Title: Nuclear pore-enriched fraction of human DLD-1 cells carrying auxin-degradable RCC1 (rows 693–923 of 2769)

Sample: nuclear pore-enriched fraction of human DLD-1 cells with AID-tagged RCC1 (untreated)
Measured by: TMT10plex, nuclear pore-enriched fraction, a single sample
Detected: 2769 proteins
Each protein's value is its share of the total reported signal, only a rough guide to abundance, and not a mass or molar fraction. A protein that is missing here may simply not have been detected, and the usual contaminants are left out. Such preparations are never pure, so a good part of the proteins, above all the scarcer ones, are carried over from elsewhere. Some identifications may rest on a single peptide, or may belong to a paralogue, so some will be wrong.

DNAJC2 DnaJ homolog subfamily C member 2 [250 ppm]
PALS1 Protein PALS1 [250 ppm]
FAM120A Constitutive coactivator of PPAR-gamma-like protein 1 [250 ppm]
VIRMA Protein virilizer homolog [250 ppm]
RRP8 Ribosomal RNA-processing protein 8 [250 ppm]
PICALM Phosphatidylinositol-binding clathrin assembly protein [250 ppm]
YY1 Transcriptional repressor protein YY1 [250 ppm]
C2CD5 C2 domain-containing protein 5 [250 ppm]
RING1 E3 ubiquitin-protein ligase RING1 [240 ppm]
ARHGEF2 Rho guanine nucleotide exchange factor 2 [240 ppm]
JUNB Transcription factor JunB [240 ppm]
MED23 Mediator of RNA polymerase II transcription subunit 23 [240 ppm]
FRG1 Protein FRG1 [240 ppm]
IMMT MICOS complex subunit MIC60 [240 ppm]
GAR1 H/ACA ribonucleoprotein complex subunit 1 [240 ppm]
ZC3H4 Zinc finger CCCH domain-containing protein 4 [240 ppm]
SF3A3 Splicing factor 3A subunit 3 [240 ppm]
CEP170 Centrosomal protein of 170 kDa [240 ppm]
PHF2 Lysine-specific demethylase PHF2 [240 ppm]
RAC1 Ras-related C3 botulinum toxin substrate 1 [240 ppm]
VAPA Vesicle-associated membrane protein-associated protein A [240 ppm]
H1-5 Histone H1.5 [240 ppm]
RPL6 Large ribosomal subunit protein eL6 [240 ppm]
ERCC2 General transcription and DNA repair factor IIH helicase subunit XPD [240 ppm]
MTCL1 Microtubule cross-linking factor 1 [240 ppm]
ANLN Anillin [240 ppm]
ACLY ATP-citrate synthase [240 ppm]
MDC1 Mediator of DNA damage checkpoint protein 1 [240 ppm]
YARS2 Tyrosine--tRNA ligase, mitochondrial [240 ppm]
PCM1 Pericentriolar material 1 protein [240 ppm]
NOC2L Nucleolar complex protein 2 homolog [240 ppm]
RSBN1L Lysine-specific demethylase RSBN1L [240 ppm]
NHSL3 NHS-like protein 3 [240 ppm]
CTDSPL2 CTD small phosphatase-like protein 2 [230 ppm]
CASK Peripheral plasma membrane protein CASK [230 ppm]
SPECC1L Cytospin-A [230 ppm]
CDC73 Parafibromin [230 ppm]
YES1 Tyrosine-protein kinase Yes [230 ppm]
KPNB1 Importin subunit beta-1 [230 ppm]
DDX27 Probable ATP-dependent RNA helicase DDX27 [230 ppm]
EBNA1BP2 Probable rRNA-processing protein EBP2 [230 ppm]
SRSF7 Serine/arginine-rich splicing factor 7 [230 ppm]
ABCE1 ATP-binding cassette sub-family E member 1 [230 ppm]
CACYBP Calcyclin-binding protein [230 ppm]
CRYBG2 Beta/gamma crystallin domain-containing protein 2 [230 ppm]
ACAT1 Acetyl-CoA acetyltransferase, mitochondrial [230 ppm]
EZH2 Histone-lysine N-methyltransferase EZH2 [230 ppm]
ARID1B AT-rich interactive domain-containing protein 1B [230 ppm]
LEO1 RNA polymerase-associated protein LEO1 [230 ppm]
MTUS1 Microtubule-associated tumor suppressor 1 [230 ppm]
SEC24C Protein transport protein Sec24C [220 ppm]
HMGN1 Non-histone chromosomal protein HMG-14 [220 ppm]
DOCK8 Dedicator of cytokinesis protein 8 [220 ppm]
SMARCB1 SWI/SNF-related matrix-associated actin-dependent regulator of chromatin subfamily B member 1 [220 ppm]
MGA MAX gene-associated protein [220 ppm]
PHIP PH-interacting protein [220 ppm]
GLYR1 Cytokine-like nuclear factor N-PAC [220 ppm]
AQR RNA helicase aquarius [220 ppm]
CABIN1 Calcineurin-binding protein cabin-1 [220 ppm]
CHD7 Chromodomain-helicase-DNA-binding protein 7 [220 ppm]
MOGS Mannosyl-oligosaccharide glucosidase [220 ppm]
SRCAP Helicase SRCAP [220 ppm]
WDR89 WD repeat-containing protein 89 [220 ppm]
FARP1 FERM, ARHGEF and pleckstrin domain-containing protein 1 [220 ppm]
HADHA Trifunctional enzyme subunit alpha, mitochondrial [220 ppm]
MATR3 Matrin-3 [220 ppm]
TXLNA Alpha-taxilin [220 ppm]
WASF2 Actin-binding protein WASF2 [220 ppm]
SHROOM3 Protein Shroom3 [220 ppm]
PPIA Peptidyl-prolyl cis-trans isomerase A [210 ppm]
DDX50 ATP-dependent RNA helicase DDX50 [210 ppm]
SH3D19 SH3 domain-containing protein 19 [210 ppm]
EHMT1 Histone-lysine N-methyltransferase EHMT1 [210 ppm]
CBX1 Chromobox protein homolog 1 [210 ppm]
GTF3C3 General transcription factor 3C polypeptide 3 [210 ppm]
LIN54 Protein lin-54 homolog [210 ppm]
SUMO1 Small ubiquitin-related modifier 1 [210 ppm]
SNX9 Sorting nexin-9 [210 ppm]
LRRC59 Leucine-rich repeat-containing protein 59 [210 ppm]
CAAP1 Caspase activity and apoptosis inhibitor 1 [210 ppm]
UBP1 Upstream-binding protein 1 [210 ppm]
SMARCD1 SWI/SNF-related matrix-associated actin-dependent regulator of chromatin subfamily D member 1 [210 ppm]
NUP85 Nuclear pore complex protein Nup85 [210 ppm]
BRD3 Bromodomain-containing protein 3 [210 ppm]
SKP1 S-phase kinase-associated protein 1 [210 ppm]
ERLIN2 Erlin-2 [210 ppm]
RREB1 Ras-responsive element-binding protein 1 [210 ppm]
RBM15B Putative RNA-binding protein 15B [210 ppm]
MAGI3 Membrane-associated guanylate kinase, WW and PDZ domain-containing protein 3 [210 ppm]
MED13L Mediator of RNA polymerase II transcription subunit 13-like [210 ppm]
PPIL1 Peptidyl-prolyl cis-trans isomerase-like 1 [210 ppm]
ORC3 Origin recognition complex subunit 3 [210 ppm]
CEP170B Centrosomal protein of 170 kDa protein B [210 ppm]
LUC7L2 Putative RNA-binding protein Luc7-like 2 [210 ppm]
CWC22 Pre-mRNA-splicing factor CWC22 homolog [210 ppm]
WAPL Wings apart-like protein homolog [200 ppm]
CDK5RAP2 CDK5 regulatory subunit-associated protein 2 [200 ppm]
WTAP Pre-mRNA-splicing regulator WTAP [200 ppm]
PAXBP1 PAX3- and PAX7-binding protein 1 [200 ppm]
WIZ Protein Wiz [200 ppm]
CAST Calpastatin [200 ppm]
LAMB3 Laminin subunit beta-3 [200 ppm]
ESF1 ESF1 homolog [200 ppm]
PLCD3 1-phosphatidylinositol 4,5-bisphosphate phosphodiesterase delta-3 [200 ppm]
PIK3C2A Phosphatidylinositol 4-phosphate 3-kinase C2 domain-containing subunit alpha [200 ppm]
CPSF3 Cleavage and polyadenylation specificity factor subunit 3 [200 ppm]
SHMT2 Serine hydroxymethyltransferase, mitochondrial [200 ppm]
MAP4K4 Mitogen-activated protein kinase kinase kinase kinase 4 [200 ppm]
LRWD1 Leucine-rich repeat and WD repeat-containing protein 1 [200 ppm]
RPS19 Small ribosomal subunit protein eS19 [200 ppm]
SRSF6 Serine/arginine-rich splicing factor 6 [200 ppm]
BRCA1 Breast cancer type 1 susceptibility protein [200 ppm]
RPS11 Small ribosomal subunit protein uS17 [200 ppm]
ZNF217 Zinc finger protein 217 [200 ppm]
CHAF1B Chromatin assembly factor 1 subunit B [200 ppm]
ZNF318 Zinc finger protein 318 [190 ppm]
RPL28 Large ribosomal subunit protein eL28 [190 ppm]
BARD1 BRCA1-associated RING domain protein 1 [190 ppm]
NUFIP2 FMR1-interacting protein NUFIP2 [190 ppm]
SNRPA1 U2 small nuclear ribonucleoprotein A' [190 ppm]
EIF3C Eukaryotic translation initiation factor 3 subunit C [190 ppm]
GGH Gamma-glutamyl hydrolase [190 ppm]
DCTN2 Dynactin subunit 2 [190 ppm]
EXOSC8 Exosome complex component RRP43 [190 ppm]
PPIH Peptidyl-prolyl cis-trans isomerase H [190 ppm]
MAP1S Microtubule-associated protein 1S [190 ppm]
THYN1 Thymocyte nuclear protein 1 [190 ppm]
GOLGA3 Golgin subfamily A member 3 [190 ppm]
DDOST Dolichyl-diphosphooligosaccharide--protein glycosyltransferase 48 kDa subunit [190 ppm]
CYFIP1 Cytoplasmic FMR1-interacting protein 1 [190 ppm]
SLC2A1 Solute carrier family 2, facilitated glucose transporter member 1 [190 ppm]
DDX42 ATP-dependent RNA helicase DDX42 [190 ppm]
UGP2 UTP--glucose-1-phosphate uridylyltransferase [190 ppm]
TXLNG Gamma-taxilin [190 ppm]
RBM17 Splicing factor 45 [190 ppm]
RPN2 Dolichyl-diphosphooligosaccharide--protein glycosyltransferase subunit 2 [190 ppm]
PPP1R9A Neurabin-1 [190 ppm]
GNL3 Guanine nucleotide-binding protein-like 3 [190 ppm]
VRK2 Serine/threonine-protein kinase VRK2 [190 ppm]
COIL Coilin [190 ppm]
JMJD1C Probable JmjC domain-containing histone demethylation protein 2C [190 ppm]
RPL18 Large ribosomal subunit protein eL18 [190 ppm]
ZC3H14 Zinc finger CCCH domain-containing protein 14 [190 ppm]
CEP131 Centrosomal protein of 131 kDa [190 ppm]
DAZAP1 DAZ-associated protein 1 [190 ppm]
WDR48 WD repeat-containing protein 48 [190 ppm]
CUL3 Cullin-3 [190 ppm]
USP6NL USP6 N-terminal-like protein [190 ppm]
CEMIP Cell migration-inducing and hyaluronan-binding protein [190 ppm]
ITGAV Integrin alpha-V [190 ppm]
RPL23 Large ribosomal subunit protein uL14 [190 ppm]
TBL2 Transducin beta-like protein 2 [180 ppm]
WDR46 WD repeat-containing protein 46 [180 ppm]
TOX4 TOX high mobility group box family member 4 [180 ppm]
TRA2B Transformer-2 protein homolog beta [180 ppm]
CBX2 Chromobox protein homolog 2 [180 ppm]
ALPP Alkaline phosphatase, placental type [180 ppm]
MVP Major vault protein [180 ppm]
NMT1 Glycylpeptide N-tetradecanoyltransferase 1 [180 ppm]
NEBL Nebulette [180 ppm]
EIF2AK2 Interferon-induced, double-stranded RNA-activated protein kinase [180 ppm]
FHL2 Four and a half LIM domains protein 2 [180 ppm]
CDK12 Cyclin-dependent kinase 12 [180 ppm]
CKAP2 Cytoskeleton-associated protein 2 [180 ppm]
NOP14 Nucleolar protein 14 [180 ppm]
ETF1 Eukaryotic peptide chain release factor subunit 1 [180 ppm]
RPS6 Small ribosomal subunit protein eS6 [180 ppm]
HSPD1 60 kDa heat shock protein, mitochondrial [180 ppm]
ITSN2 Intersectin-2 [180 ppm]
BRPF1 Peregrin [180 ppm]
TRIP12 E3 ubiquitin-protein ligase TRIP12 [180 ppm]
PDIA5 Protein disulfide-isomerase A5 [180 ppm]
CPSF4 Cleavage and polyadenylation specificity factor subunit 4 [180 ppm]
FTSJ3 pre-rRNA 2'-O-ribose RNA methyltransferase FTSJ3 [180 ppm]
RSRC2 Arginine/serine-rich coiled-coil protein 2 [180 ppm]
CHAF1A Chromatin assembly factor 1 subunit A [180 ppm]
RTF1 RNA polymerase-associated protein RTF1 homolog [180 ppm]
HMGN2 Non-histone chromosomal protein HMG-17 [180 ppm]
ZFHX3 Zinc finger homeobox protein 3 [180 ppm]
GLE1 mRNA export factor GLE1 [180 ppm]
TENT4B Terminal nucleotidyltransferase 4B [180 ppm]
NELFE Negative elongation factor E [180 ppm]
TCF20 Transcription factor 20 [180 ppm]
FMNL2 Formin-like protein 2 [180 ppm]
TBC1D10B TBC1 domain family member 10B [180 ppm]
NUMB Protein numb homolog [180 ppm]
CAVIN1 Caveolae-associated protein 1 [180 ppm]
HMGN3 High mobility group nucleosome-binding domain-containing protein 3 [180 ppm]
PRPF38B Pre-mRNA-splicing factor 38B [180 ppm]
MED4 Mediator of RNA polymerase II transcription subunit 4 [180 ppm]
SH3BGRL2 SH3 domain-binding glutamic acid-rich-like protein 2 [180 ppm]
SRCIN1 SRC kinase signaling inhibitor 1 [180 ppm]
PAF1 RNA polymerase II-associated factor 1 homolog [180 ppm]
CC2D1A Coiled-coil and C2 domain-containing protein 1A [180 ppm]
KAT7 Histone acetyltransferase KAT7 [180 ppm]
YEATS2 YEATS domain-containing protein 2 [180 ppm]
PHF5A PHD finger-like domain-containing protein 5A [170 ppm]
URB1 Nucleolar pre-ribosomal-associated protein 1 [170 ppm]
ROCK2 Rho-associated protein kinase 2 [170 ppm]
CCT8 T-complex protein 1 subunit theta [170 ppm]
DYNC1I2 Cytoplasmic dynein 1 intermediate chain 2 [170 ppm]
DDX3Y ATP-dependent RNA helicase DDX3Y [170 ppm]
POLR1E DNA-directed RNA polymerase I subunit RPA49 [170 ppm]
TRMT1L tRNA (guanine(27)-N(2))-dimethyltransferase [170 ppm]
DHX33 ATP-dependent RNA helicase DHX33 [170 ppm]
TAOK3 Serine/threonine-protein kinase TAO3 [170 ppm]
DDX39B Spliceosome RNA helicase DDX39B [170 ppm]
DTX3L E3 ubiquitin-protein ligase DTX3L [170 ppm]
LENG8 Leukocyte receptor cluster member 8 [170 ppm]
GTF2H1 General transcription factor IIH subunit 1 [170 ppm]
CSRP2 Cysteine and glycine-rich protein 2 [170 ppm]
ABCC1 Multidrug resistance-associated protein 1 [170 ppm]
PAICS Bifunctional phosphoribosylaminoimidazole carboxylase/phosphoribosylaminoimidazole succinocarboxamide synthetase [170 ppm]
VPS72 Vacuolar protein sorting-associated protein 72 homolog [170 ppm]
DDB2 DNA damage-binding protein 2 [170 ppm]
SENP1 Sentrin-specific protease 1 [170 ppm]
RPS8 Small ribosomal subunit protein eS8 [170 ppm]
SRPK1 SRSF protein kinase 1 [170 ppm]
BLM RecQ-like DNA helicase BLM [170 ppm]
NARS1 Asparagine--tRNA ligase, cytoplasmic [170 ppm]
ATP8B1 Phospholipid-transporting ATPase IC [170 ppm]
TRMT6 tRNA (adenine(58)-N(1))-methyltransferase non-catalytic subunit TRM6 [170 ppm]
TAOK1 Serine/threonine-protein kinase TAO1 [170 ppm]
DNAJB1 DnaJ homolog subfamily B member 1 [170 ppm]
DECR1 2,4-dienoyl-CoA reductase [(3E)-enoyl-CoA-producing], mitochondrial [170 ppm]
VDAC1 Non-selective voltage-gated ion channel VDAC1 [170 ppm]
TPP2 Tripeptidyl-peptidase 2 [170 ppm]
MARK2 Serine/threonine-protein kinase MARK2 [170 ppm]
SMPDL3B Acid sphingomyelinase-like phosphodiesterase 3b [170 ppm]
NSMCE2 E3 SUMO-protein ligase NSE2 [160 ppm]
TFIP11 Tuftelin-interacting protein 11 [160 ppm]